# gamma-Glutamyllysine

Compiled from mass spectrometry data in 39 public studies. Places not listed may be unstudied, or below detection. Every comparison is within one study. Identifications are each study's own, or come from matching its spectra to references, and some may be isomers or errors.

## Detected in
blood plasma (Homo sapiens) [12 studies]
blood plasma (Mus musculus) [4 studies]
blood serum (Homo sapiens) [3 studies]
blood serum (Mus musculus) [3 studies]
skeletal muscle (Bos taurus) [2 studies]
feces (Homo sapiens) [2 studies]
colon contents (Mus musculus) [2 studies]
cecal contents (Mus musculus) [2 studies]
gastrocnemius muscle (Mus musculus) [2 studies]
MDCK cells (Canis lupus familiaris) [1 study]
latex (Hevea brasiliensis) [1 study]
blood serum (Homo sapiens with Plasmodium falciparum) [1 study]
cerebrospinal fluid (Homo sapiens) [1 study]
IMR-90 cells (Homo sapiens) [1 study]
feces (Mus musculus) [1 study]
blood plasma (Mus musculus with Plasmodium chabaudi) [1 study]
cecum (Mus musculus with Escherichia coli) [1 study]
cecum (Mus musculus) [1 study]
heart (Mus musculus) [1 study]
colon mucosa (Mus musculus) [1 study]
proximal small intestine contents (Mus musculus) [1 study]
mid small intestine contents (Mus musculus) [1 study]
distal small intestine contents (Mus musculus) [1 study]
bronchoalveolar lavage fluid (Mus musculus) [1 study]
cultured cells (Porphyromonas gingivalis) [1 study]
hippocampus (Rattus norvegicus) [1 study]
right ventricle (Rattus norvegicus) [1 study]
blood plasma (Rattus norvegicus) [1 study]
feces (microbial community with Homo sapiens) [1 study]

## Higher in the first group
mild COVID-19 vs SARS-CoV-2 negative, in serum of patients tested for SARS-CoV-2: 14x (n=17)
pasture-finished vs grain-finished, in cooked pectoralis profundus muscle of Black Angus cattle: 1.8x (n=18)

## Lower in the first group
low-dose glucagon infusion 4 h vs before infusion, in blood plasma of healthy adults with overweight or obesity: 1.6x (n=11)
low-dose glucagon infusion 71 h vs before infusion, in blood plasma of healthy adults with overweight or obesity: 1.9x (n=11)
high-dose glucagon infusion 4 h vs before infusion, in blood plasma of healthy adults with overweight or obesity: 2.1x (n=10)
high-dose glucagon infusion 71 h vs before infusion, in blood plasma of healthy adults with overweight or obesity: 2.6x (n=10); this study has 2 more such comparisons
STZ plus high-fat diet (STAM) vs control at 4 weeks of age, in serum of male C57BL/6 STAM-model mice at 4 weeks of age: 1.5x (n=5)
Exoc5 knockdown vs control, in canine MDCK kidney cells: 1.7x (n=6)